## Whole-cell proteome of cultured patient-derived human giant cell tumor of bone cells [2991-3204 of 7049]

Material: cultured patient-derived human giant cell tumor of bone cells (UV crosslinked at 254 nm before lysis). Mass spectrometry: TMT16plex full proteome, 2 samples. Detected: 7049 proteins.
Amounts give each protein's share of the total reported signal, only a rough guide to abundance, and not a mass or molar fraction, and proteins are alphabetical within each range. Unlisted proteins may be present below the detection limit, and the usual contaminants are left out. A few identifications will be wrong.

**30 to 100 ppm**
gene_name,protein
A0A0A0MS59,Helicase SRCAP
A8MT02,Small nuclear ribonucleoprotein-associated proteins B and B'
AASDHPPT,L-aminoadipate-semialdehyde dehydrogenase-phosphopantetheinyl transferase
ABRAXAS2,BRISC complex subunit Abraxas 2
ADI1,Acireductone dioxygenase
ADO,2-aminoethanethiol dioxygenase
AIDA,"Axin interactor, dorsalization-associated protein"
AKAP11,A-kinase anchor protein 11
ANKMY2,Ankyrin repeat and MYND domain-containing protein 2
ANKS1A,Ankyrin repeat and SAM domain-containing protein 1A
APLP2,Amyloid beta precursor like protein 2
ARL1,ADP-ribosylation factor-like protein 1
ARL6IP5,PRA1 family protein 3
ARMCX2,Armadillo repeat-containing X-linked protein 2
ATG16L1,Autophagy-related protein 16-1
BAZ2A,Bromodomain adjacent to zinc finger domain protein 2A
BCAT2,"Branched-chain-amino-acid aminotransferase, mitochondrial"
BCL2L13,Bcl-2-like protein 13
C16orf58,RUS1 family protein C16orf58
CASP3,Caspase-3
CASP6,Caspase-6
CBX8,Chromobox protein homolog 8
CCDC137,Coiled-coil domain-containing protein 137
CCPG1,Cell cycle progression protein 1
CD276,CD276 antigen
CDYL,Chromodomain Y-like protein
CGGBP1,CGG triplet repeat-binding protein 1
CISD2,CDGSH iron-sulfur domain-containing protein 2
CKS1B,Cyclin-dependent kinases regulatory subunit 1
COG6,Conserved oligomeric Golgi complex subunit 6
CREBBP,CREB-binding protein
CTCF,Transcriptional repressor CTCF
CYB5B,Cytochrome b5 type B
DBR1,Lariat debranching enzyme
DDR2,Discoidin domain-containing receptor 2
DDX28,Probable ATP-dependent RNA helicase DDX28
DECR1,"2,4-dienoyl-CoA reductase [(3E)-enoyl-CoA-producing], mitochondrial"
DECR2,"Peroxisomal 2,4-dienoyl-CoA reductase [(3E)-enoyl-CoA-producing]"
DGKA,Diacylglycerol kinase alpha
DNAJC10,DnaJ homolog subfamily C member 10
DNAJC16,DnaJ homolog subfamily C member 16
EIF1AX,"Eukaryotic translation initiation factor 1A, X-chromosomal"
EIF2D,Eukaryotic translation initiation factor 2D
EIF3K,Eukaryotic translation initiation factor 3 subunit K
ELMSAN1,ELM2 and SANT domain-containing protein 1
EOGT,EGF domain-specific O-linked N-acetylglucosamine transferase
ERGIC3,Endoplasmic reticulum-Golgi intermediate compartment protein 3
ERH,Enhancer of rudimentary homolog
EXOC6B,Exocyst complex component 6B
EXOSC9,Exosome complex component RRP45
EXTL2,Exostosin-like 2
FAM98A,Protein FAM98A
FBXO22,F-box only protein 22
FBXO3,F-box only protein 3
FDFT1,Squalene synthase
FHL3,Four and a half LIM domains protein 3
FNBP1L,Formin-binding protein 1-like
FRG1,Protein FRG1
GAA,Lysosomal alpha-glucosidase
GET4,Golgi to ER traffic protein 4 homolog
GGA1,ADP-ribosylation factor-binding protein GGA1
GHITM,Growth hormone-inducible transmembrane protein
GINS4,DNA replication complex GINS protein SLD5
GLCE,D-glucuronyl C5-epimerase
GLO1,Lactoylglutathione lyase
GLTP,Glycolipid transfer protein
GMPR2,GMP reductase
GNL3L,Guanine nucleotide-binding protein-like 3-like protein
GOLM2,Protein GOLM2
GOSR1,Golgi SNAP receptor complex member 1
GPAA1,GPI-anchor transamidase component GPAA1
GTF2E1,General transcription factor IIE subunit 1
HDAC3,Histone deacetylase 3
HDGFRP3,"Hepatoma-derived growth factor, related protein 3, isoform CRA_a"
HS2ST1,Heparan sulfate 2-O-sulfotransferase 1
HSD17B11,Estradiol 17-beta-dehydrogenase 11
HSD17B7,3-keto-steroid reductase/17-beta-hydroxysteroid dehydrogenase 7
IPO8,Importin-8
IRF2BP1,Interferon regulatory factor 2-binding protein 1
IRS1,Insulin receptor substrate 1
ISG15,Ubiquitin-like protein ISG15
JAK1,Tyrosine-protein kinase JAK1
L2HGDH,"L-2-hydroxyglutarate dehydrogenase, mitochondrial"
LAMP2,Lysosome-associated membrane glycoprotein 2
LAMTOR3,Ragulator complex protein LAMTOR3
LIG4,DNA ligase
LOXL2,Lysyl oxidase homolog 2
LRRC8A,Volume-regulated anion channel subunit LRRC8A
MAGT1,Magnesium transporter protein 1
MAPK8,Mitogen-activated protein kinase 8
MCTS1,Malignant T-cell-amplified sequence 1
MCUR1,Mitochondrial calcium uniporter regulator 1
MED23,Mediator of RNA polymerase II transcription subunit 23
MEF2D,Myocyte-specific enhancer factor 2D
MFN2,Mitofusin-2
MGA,MAX gene-associated protein
MICOS13,MICOS complex subunit MIC13
MICU1,"Calcium uptake protein 1, mitochondrial"
MIOS,GATOR2 complex protein MIOS
MPHOSPH6,M-phase phosphoprotein 6
MRPL14,Large ribosomal subunit protein uL14m
MRPL16,Large ribosomal subunit protein uL16m
MRPL4,"39S ribosomal protein L4, mitochondrial"
MRPL58,Large ribosomal subunit protein mL62
MTMR14,"Phosphatidylinositol-3,5-bisphosphate 3-phosphatase MTMR14"
N4BP1,NEDD4-binding protein 1
NAA16,"N-alpha-acetyltransferase 16, NatA auxiliary subunit"
NAGK,N-acetyl-D-glucosamine kinase
NDUFAF1,"Complex I intermediate-associated protein 30, mitochondrial"
NECTIN2,Nectin-2
NFIC,Nuclear factor 1 C-type
NNMT,Nicotinamide N-methyltransferase
NT5DC3,5'-nucleotidase domain-containing protein 3
NUCKS1,Nuclear ubiquitous casein and cyclin-dependent kinase substrate 1
NUP43,Nucleoporin Nup43
NUP58,Nucleoporin p58/p45
OSBPL11,Oxysterol-binding protein-related protein 11
OSGEP,tRNA N6-adenosine threonylcarbamoyltransferase
P0DN79,Cystathionine beta-synthase-like protein
P3H4,Synaptonemal complex protein SC65
PAAF1,Proteasomal ATPase-associated factor 1
PAIP1,Polyadenylate-binding protein-interacting protein 1
PAXBP1,PAX3- and PAX7-binding protein 1
PCCA,"Propionyl-CoA carboxylase alpha chain, mitochondrial"
PGM2L1,"Glucose 1,6-bisphosphate synthase"
PHF23,PHD finger protein 23
PHF5A,PHD finger-like domain-containing protein 5A
PI4KA,Phosphatidylinositol 4-kinase alpha
PIGS,GPI-anchor transamidase component PIGS
PIP4K2B,Phosphatidylinositol 5-phosphate 4-kinase type-2 beta
PLD3,5'-3' exonuclease PLD3
PMS1,PMS1 protein homolog 1
POLD2,DNA polymerase delta subunit 2
POLR3C,DNA-directed RNA polymerase III subunit RPC3
POLR3D,DNA-directed RNA polymerase III subunit RPC4
PPP2R1B,Serine/threonine-protein phosphatase 2A 65 kDa regulatory subunit A beta isoform
PPP2R5C,Serine/threonine-protein phosphatase 2A 56 kDa regulatory subunit gamma isoform
PPP4R2,Serine/threonine-protein phosphatase 4 regulatory subunit 2
PRRC2B,Protein PRRC2B
PSMB6,Proteasome subunit beta type-6
PSMG2,Proteasome assembly chaperone 2
PTPRG,Receptor-type tyrosine-protein phosphatase gamma
PTTG1,Securin
PXK,PX domain-containing protein kinase-like protein
QTRT1,Queuine tRNA-ribosyltransferase catalytic subunit 1
RAB32,Ras-related protein Rab-32
RAD21,Double-strand-break repair protein rad21 homolog
RBM7,"RNA binding motif protein 7, isoform CRA_c"
RCL1,RNA 3'-terminal phosphate cyclase-like protein
RELA,RELA protein
RFX1,MHC class II regulatory factor RFX1
RIPK1,Receptor-interacting serine/threonine-protein kinase 1
RNF113A,E3 ubiquitin-protein ligase RNF113A
ROBO1,Roundabout homolog 1
RPAP1,RNA polymerase II-associated protein 1
RPS28,Small ribosomal subunit protein eS28
RPTOR,Regulatory-associated protein of mTOR
RRAS2,Ras-related protein R-Ras2
RRP15,RRP15-like protein
RRP36,Ribosomal RNA processing protein 36 homolog
SARNP,SAP domain-containing ribonucleoprotein
SCARB1,SCARB1 protein
SCO2,"Protein SCO2 homolog, mitochondrial"
SEPT11,Septin-11
SIL1,Nucleotide exchange factor SIL1
SIN3B,Paired amphipathic helix protein Sin3b
SLC29A1,Equilibrative nucleoside transporter 1
SLC30A7,Zinc transporter 7
SLC7A5,Large neutral amino acids transporter small subunit 1
SMYD5,Protein-lysine N-trimethyltransferase SMYD5
SNIP1,Smad nuclear-interacting protein 1
SNX15,Sorting nexin-15
SNX4,Sorting nexin-4
SOAT1,Sterol O-acyltransferase 1
SPAG5,Sperm-associated antigen 5
STARD13,StAR-related lipid transfer protein 13
STK3,Serine/threonine-protein kinase 3
STK38,Serine/threonine-protein kinase 38
SUSD5,Sushi domain-containing protein 5
SYF2,Pre-mRNA-splicing factor SYF2
SYNPO,Synaptopodin
TAP1,Antigen peptide transporter 1
TAP2,Antigen peptide transporter 2
TAX1BP1,Tax1-binding protein 1
TBC1D23,TBC1 domain family member 23
THOC6,THO complex subunit 6
TIMELESS,Protein timeless homolog
TIMM50,Mitochondrial import inner membrane translocase subunit TIM50
TIMMDC1,"Complex I assembly factor TIMMDC1, mitochondrial"
TMED3,Transmembrane emp24 domain-containing protein 3
TMED5,Transmembrane emp24 domain-containing protein 5
TMED7,Transmembrane emp24 domain-containing protein 7
TMSB4X,Thymosin beta-4
TMX2,Thioredoxin-related transmembrane protein 2
TOM1,Target of Myb1 membrane trafficking protein
TRADD,Tumor necrosis factor receptor type 1-associated DEATH domain protein
TRIM47,E3 ubiquitin-protein ligase TRIM47
TRIM5,Tripartite motif-containing protein 5
TRIR,Telomerase RNA component interacting RNase
TTN,Titin
TTYH3,Protein tweety homolog 3
TUT7,Terminal uridylyltransferase 7
UBE2H,Ubiquitin-conjugating enzyme E2 H
UBL4A,Ubiquitin-like protein 4A
UGGT2,UDP-glucose:glycoprotein glucosyltransferase 2
UQCC2,Ubiquinol-cytochrome c reductase complex assembly factor 2
UQCRQ,Cytochrome b-c1 complex subunit 8
USP34,Ubiquitin carboxyl-terminal hydrolase 34
VAPB,Vesicle-associated membrane protein-associated protein B/C
VASN,Vasorin
VAV2,Guanine nucleotide exchange factor VAV2
VPS45,Vacuolar protein sorting-associated protein 45
WDR74,WD repeat-containing protein 74
ZMYM4,Zinc finger MYM-type protein 4